Cmtm6 CKLF-like MARVEL transmembrane domain containing 6 in Rattus norvegicus [Q7TNZ9]

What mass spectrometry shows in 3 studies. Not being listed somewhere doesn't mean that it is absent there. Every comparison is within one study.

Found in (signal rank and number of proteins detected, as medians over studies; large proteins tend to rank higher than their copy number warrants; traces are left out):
NR8383 cells [#2600 of 6000 (1 study)]

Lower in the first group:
3 days of differentiation vs undifferentiated myoblasts — membrane-enriched fraction of rat L6 myoblast cell line differentiated into myotubes — 1.8× (n=3)
7-day myotubes vs undifferentiated myoblasts — membrane-enriched fraction of rat L6 myoblast cell line differentiated into myotubes — 2.7× (n=3)

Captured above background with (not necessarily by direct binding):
UV crosslinking vs no UV, after pacSph labelling — streptavidin pull-downs of pacSph-labelled sphingolipid-protein complexes from Sgpl1-knockout rat Ins1E cells — 7× (n=4, technical repeats)